PAFAH1B1 (Platelet-activating factor acetylhydrolase IB subunit beta) in Felis catus

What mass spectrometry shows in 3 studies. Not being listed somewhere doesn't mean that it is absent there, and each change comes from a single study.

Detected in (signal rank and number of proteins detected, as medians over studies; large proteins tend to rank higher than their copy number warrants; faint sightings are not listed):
  brain  #230 of 1300 (1 study)
  renal cortex  #570 of 2600 (1 study)
  renal medulla  #690 of 2400 (1 study)
  oocytes  #930 of 3200 (1 study)